znf-622 – C2H2-type domain-containing protein in Caenorhabditis elegans [Q18037]

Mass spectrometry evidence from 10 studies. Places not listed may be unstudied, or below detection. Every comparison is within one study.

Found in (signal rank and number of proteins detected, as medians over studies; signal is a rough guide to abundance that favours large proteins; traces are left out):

• intestine [rank 870 of 2100 (1 study)]
• whole organism [rank 1400 of 4300 (4 studies, 360 to 2600)]
• whole animal [rank 1600 of 5000 (3 studies, 1200 to 2000)]
• gonad [rank 1200 of 2500 (1 study)]
• embryo [rank 1200 of 1900 (1 study)]

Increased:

• single whole adult Caenorhabditis elegans worms; adult day 10 vs adult day 1: 1.7× (n=10)

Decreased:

• whole 4-day-old adult Caenorhabditis elegans EG1285 unc-47p::GFP GABAergic reporter worms; 200 µg/mL silica nanoparticles vs water mock control: 1.6× (n=6)

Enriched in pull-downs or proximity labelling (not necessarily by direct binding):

• oligo(dT) pull-downs from young adult vhl-1(ok161) mutant Caenorhabditis elegans worms; UV-crosslinked vs non-crosslinked oligo(dT) capture, vhl-1(ok161) mutant: quantified only in vhl-1 crosslinked (n=2)